**CESA1 Cellulose synthase A catalytic subunit 1 [UDP-forming] in Arabidopsis thaliana**

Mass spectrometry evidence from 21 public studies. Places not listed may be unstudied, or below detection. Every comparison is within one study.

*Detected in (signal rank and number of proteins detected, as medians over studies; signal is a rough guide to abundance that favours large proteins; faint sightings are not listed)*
- shoot [no. 2000 of 5200 (4 studies, 1300 to 3800)]
- root [no. 2200 of 6600 (5 studies, 1400 to 2900)]
- leaf epidermis [no. 2000 of 3700 (1 study)]
- seedling [no. 2200 of 4400 (6 studies, 1200 to 3500)]
- leaf [no. 2500 of 3800 (2 studies, 2100 to 2800)]
- whole plant [no. 3900 of 7600 (2 studies, 3300 to 4500)]

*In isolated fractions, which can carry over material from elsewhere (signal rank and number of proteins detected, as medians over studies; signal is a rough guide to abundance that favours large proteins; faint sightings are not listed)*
- root, plasma membrane [no. 560 of 4800 (1 study)]
- inflorescence, nuclei-enriched extract [no. 680 of 3200 (1 study)]
- cultured cells, clathrin-coated vesicles [no. 1000 of 3400 (1 study)]

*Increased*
- nitrogen starvation vs control with nitrogen, in Arabidopsis thaliana Col-0 plants: 2.9-fold (n=4)

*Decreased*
- pNHP1 line vs wild type, in leaves of 28-day-old Arabidopsis thaliana plants: 1.9-fold (n=3)
- pNHP2 line vs wild type, in leaves of 28-day-old Arabidopsis thaliana plants: 1.9-fold (n=3)
- 72 h white light vs 0 h (etiolated), in whole seedlings of Arabidopsis thaliana Col-0 grown 3 days in the dark: 1.9-fold (n=3)
- carbon starvation vs control with carbon, in atg7 knockout, in Arabidopsis thaliana plants: quantified only in atg7 control (n=4)
- carbon starvation vs control with carbon, in atg8 nine-gene mutant, in Arabidopsis thaliana plants: 5.8-fold (n=4)

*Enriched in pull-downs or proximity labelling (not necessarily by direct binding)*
- AHA-labelled click enrichment vs no-AHA control, in click-enriched newly synthesized proteins from Arabidopsis thaliana seedlings: 5.1-fold (n=4)

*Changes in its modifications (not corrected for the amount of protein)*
- K443 ubiquitination (K-ε-GG) (O48946): dexamethasone (10 µM, 6 h, VND7 induction) vs mock, in VND7-VP16-GR line, in 10-day-old Arabidopsis thaliana seedlings: 1.5-fold lower (n=4)
- K475 ubiquitination (K-ε-GG) (O48946): dexamethasone (10 µM, 6 h, VND7 induction) vs mock, in VND7-VP16-GR line, in 10-day-old Arabidopsis thaliana seedlings: 7-fold higher (n=4)